# Danio rerio syt2a – Synaptotagmin

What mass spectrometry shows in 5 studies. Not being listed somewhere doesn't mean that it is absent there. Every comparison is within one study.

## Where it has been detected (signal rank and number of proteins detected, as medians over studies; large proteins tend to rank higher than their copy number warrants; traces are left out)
* larva; no. 470 of 6000 (1 study)
* eye; no. 490 of 2700 (1 study)
* tectum and habenula; no. 320 of 720 (1 study)
* medulla oblongata; no. 390 of 580 (1 study)
* larval trunk; no. 1900 of 5700 (1 study)
* embryo; no. 2900 of 7700 (1 study)

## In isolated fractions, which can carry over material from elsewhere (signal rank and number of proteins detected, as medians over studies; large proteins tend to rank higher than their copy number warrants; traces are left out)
* retina photoreceptors, outer segments; no. 160 of 1000 (1 study)